Chaetomium thermophilum CTHT_0055170, Ribosomal protein S8-like protein

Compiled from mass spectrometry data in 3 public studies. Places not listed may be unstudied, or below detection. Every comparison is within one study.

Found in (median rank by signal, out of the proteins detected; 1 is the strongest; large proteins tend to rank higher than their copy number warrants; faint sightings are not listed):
cultured cells; #1700 of 5000 (1 study)
mycelium; #1500 of 3700 (1 study)

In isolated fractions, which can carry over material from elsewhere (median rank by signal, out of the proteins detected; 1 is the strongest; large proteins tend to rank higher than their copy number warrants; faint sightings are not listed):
cultured cells, high-molecular-weight SEC fractions; #740 of 3000 (1 study)